PA3003 (Peptidoglycan-binding protein CsiV) in Pseudomonas aeruginosa

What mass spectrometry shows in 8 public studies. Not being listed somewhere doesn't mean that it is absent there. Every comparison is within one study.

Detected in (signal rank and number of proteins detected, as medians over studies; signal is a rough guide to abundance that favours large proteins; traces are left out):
• cultured cells: no. 1100 of 3300 (6 studies, 570 to 2200)
• intracellular in epithelial cells (Pseudomonas aeruginosa with Homo sapiens): no. 1800 of 4200 (1 study)
• cultured cells (Pseudomonas aeruginosa with Pseudomonas phage phiKZ): no. 2000 of 3000 (2 studies, 1800 to 2300)

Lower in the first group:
• aztreonam (4 h) vs untreated 4 h control, in Pseudomonas aeruginosa clinical isolate LESB58 grown in cation-adjusted Mueller-Hinton broth: 12× (n=4)
• carbenicillin (4 h) vs untreated 4 h control, in Pseudomonas aeruginosa clinical isolate LESB58 grown in cation-adjusted Mueller-Hinton broth: 4.6× (n=4)
• piperacillin (4 h) vs untreated 4 h control, in Pseudomonas aeruginosa clinical isolate LESB58 grown in cation-adjusted Mueller-Hinton broth: 4.9× (n=4)